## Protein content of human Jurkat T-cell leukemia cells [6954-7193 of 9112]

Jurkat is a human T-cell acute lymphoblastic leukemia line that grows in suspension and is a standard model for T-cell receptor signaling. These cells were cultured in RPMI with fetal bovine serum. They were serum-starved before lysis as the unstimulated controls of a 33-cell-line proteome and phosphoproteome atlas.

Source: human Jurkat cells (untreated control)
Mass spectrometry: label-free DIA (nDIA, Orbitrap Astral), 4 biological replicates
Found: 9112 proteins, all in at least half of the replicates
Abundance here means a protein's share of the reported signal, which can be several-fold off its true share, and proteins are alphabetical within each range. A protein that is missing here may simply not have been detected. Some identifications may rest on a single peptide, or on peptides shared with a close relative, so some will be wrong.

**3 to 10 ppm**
symbol	accession
ABCD1	P33897
ACP6	Q9NPH0
ADAM15	Q13444
AFAP1	Q8N556
AIRIM	Q9NX04
AK4	P27144
AKNA	Q7Z591
AMACR	Q9UHK6
ANKRD11	Q6UB99
ANKRD12	Q6UB98
AP5B1	Q2VPB7
APBB1	O00213
APOBEC3C	Q9NRW3
APOBR	Q0VD83
ARHGAP10	A1A4S6
ARHGAP5	Q13017
ARL14EP	Q8N8R7
ARVCF	O00192
ASTE1	Q2TB18
ATF6	P18850
ATG4C	Q96DT6
B3GNT2	Q9NY97
BOD1	Q96IK1
BRMS1L	Q5PSV4
BTBD10	Q9BSF8
BTBD2	Q9BX70
BTBD9	Q96Q07
BTN2A1	Q7KYR7
C15orf39	Q6ZRI6
C15orf61	A6NNL5
C6orf89	Q6UWU4
CASP8AP2	Q9UKL3
CDC37L1	Q7L3B6
CEMIP2	Q9UHN6
CENPA	P49450
CENPT	Q96BT3
CERS4	Q9HA82
CFAP97	Q9P2B7
CLIC5	Q9NZA1
CMIP	Q8IY22
CNST	Q6PJW8
COX8A	P10176
CSNK1G2	P78368
CTBS	Q01459
DCAF10	Q5QP82
DCUN1D3	Q8IWE4
DNAJC12	Q9UKB3
DNAL1	Q4LDG9
DNMT3B	Q9UBC3
DTX2	Q86UW9
DYNC2LI1	Q8TCX1
E2F5	Q15329
EDEM2	Q9BV94
EIF4EBP2	Q13542
EMC9	Q9Y3B6
EMP3	P54852
EPB41L4B	Q9H329
EXT1	Q16394
EZH1	Q92800
FAM234B	A2RU67
FARP2	O94887
FBXO5	Q9UKT4
FCSK	Q8N0W3
FOXN3	O00409
FOXO3B	A0A2Z4LIS9
FYCO1	Q9BQS8
FZR1	Q9UM11
GFRA1	P56159
GIGYF1	O75420
GLCCI1	Q86VQ1
GOLM1	Q8NBJ4
GORAB	Q5T7V8
GPA33	Q99795
GPBP1	Q86WP2
GRK5	P34947
GSTM2	P28161
GTF3C6	Q969F1
HACD1	B0YJ81
HDAC8	Q9BY41
HELB	Q8NG08
HERPUD1	Q15011
HIGD2A	Q9BW72
HIVEP2	P31629
HMBOX1	Q6NT76
HSPBAP1	Q96EW2
IFT172	Q9UG01
IFT20	Q8IY31
IFT74	Q96LB3
IFT88	Q13099
ITGB1BP1	O14713
ITPKB	P27987
KAT2A	Q92830
KATNAL1	Q9BW62
KCT2	Q8NC54
KCTD15	Q96SI1
KCTD18	Q6PI47
KCTD21	Q4G0X4
KLHDC3	Q9BQ90
KLHL18	O94889
KRTAP2-3/KRTAP2-4/KRTAP2-2/…	P0C7H8
LAPTM5	Q13571
LARP1B	Q659C4
LBH	Q53QV2
LDAF1	Q96B96
LENG9	Q96B70
LIPE	Q05469
LNX2	Q8N448
LTN1	O94822
LYG2	Q86SG7
MAGI1	Q96QZ7
MAP3K3	Q99759
MCM8	Q9UJA3
MEX3A	A1L020
MEX3C	Q5U5Q3
MFSD6	Q6ZSS7
MGRN1	O60291
MLXIP	Q9HAP2
MNX1	P50219
MSRB2	Q9Y3D2
MTBP	Q96DY7
MTERF1	Q99551
MTFR1	Q15390
MTNAP1	Q9BSJ5
MUS81	Q96NY9
MVB12B	Q9H7P6
MYH1	P12882
NAGPA	Q9UK23
NAP1L5	Q96NT1
NAV2	Q8IVL1
NCOA1	Q15788
NFAT5	O94916
NFATC1	O95644
NR2C1	P13056
NR4A3	Q92570
NSUN3	Q9H649
NTAQ1	Q96HA8
NUDT22	Q9BRQ3
OAS2	P29728
OSBPL1A	Q9BXW6
OTUD5	Q96G74
PABIR2	Q7Z309
PCMTD2	Q9NV79
PCTP	Q9UKL6
PDK2	Q15119
PEX2	P28328
PHF20	Q9BVI0
POF1B	Q8WVV4
POLI	Q9UNA4
PRKD3	O94806
PRR14L	Q5THK1
PRR36	Q9H6K5
PVRIG	Q6DKI7
PWP2	Q15269
PYURF	Q96I23
RAB30	Q15771
RADX	Q6NSI4
RALGAPA2	Q2PPJ7
RASA3	Q14644
RBKS	Q9H477
RCHY1	Q96PM5
REEP2	Q9BRK0
RGP1	Q92546
RGPD2	P0DJD1
RHBDD1	Q8TEB9
RIC1	Q4ADV7
RIMS3	Q9UJD0
RIPOR1	Q6ZS17
RNF170	Q96K19
RNF41	Q9H4P4
RNPC3	Q96LT9
RPGR	Q92834
RPGRIP1L	Q68CZ1
RUNDC1	Q96C34
SAMTOR	Q1RMZ1
SAP30L	Q9HAJ7
SARDH	Q9UL12
SEMA4B	Q9NPR2
SENP7	Q9BQF6
SENP8	Q96LD8
SGO1	Q5FBB7
SH3PXD2A	Q5TCZ1
SIK2	Q9H0K1
SINHCAF	Q9NP50
SIRT7	Q9NRC8
SLC12A5	Q9H2X9
SLC15A4	Q8N697
SLC17A5	Q9NRA2
SLC2A4	P14672
SLC44A2	Q8IWA5
SLC6A8	P48029
SLC9A6	Q92581
SMAD5	Q99717
SMURF2	Q9HAU4
SNAPC1	Q16533
SNX13	Q9Y5W8
SNX24	Q9Y343
SP2	Q02086
SRD5A3	Q9H8P0
SSBP4	Q9BWG4
ST3GAL2	Q16842
ST3GAL4	Q11206
STARD10	Q9Y365
STK11	Q15831
SVBP	Q8N300
SYTL1	Q8IYJ3
TAB3	Q8N5C8
TECPR2	O15040
TLR9	Q9NR96
TMEM186	Q96B77
TMEM222	Q9H0R3
TPGS1	Q6ZTW0
TPK1	Q9H3S4
TPRN	Q4KMQ1
TRAF4	Q9BUZ4
TRNAU1AP	Q9NX07
TTC28	Q96AY4
TUBE1	Q9UJT0
UBE2J2	Q8N2K1
UBXN8	O00124
UNC13A	Q9UPW8
UQCC4	Q4G0I0
VGLL4	Q14135
YIPF1	Q9Y548
YJU2B	P13994
ZBTB17	Q13105
ZBTB7A	O95365
ZCCHC7	Q8N3Z6
ZHX1	Q9UKY1
ZKSCAN1	P17029
ZKSCAN8	Q15776
ZMAT3	Q9HA38
ZNF101	Q8IZC7
ZNF121	P58317
ZNF316	A6NFI3
ZNF407	Q9C0G0
ZNF595	Q8IYB9
ZNF696	Q9H7X3
ZNF8	P17098
ZSCAN25	Q6NSZ9
ZZZ3	Q8IYH5